Bos taurus CBX1 (Uncharacterized protein) [G5E6N7]

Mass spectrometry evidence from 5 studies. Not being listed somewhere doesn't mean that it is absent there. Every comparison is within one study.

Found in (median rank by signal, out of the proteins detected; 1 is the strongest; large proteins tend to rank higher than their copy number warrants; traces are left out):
- testis; #470 of 4400 (1 study)
- anterior pituitary; #1400 of 3800 (1 study)
- arcuate nucleus; #1600 of 4300 (1 study)
- cumulus cells; #1200 of 2100 (1 study)
- rumen epithelium; #1900 of 3000 (1 study)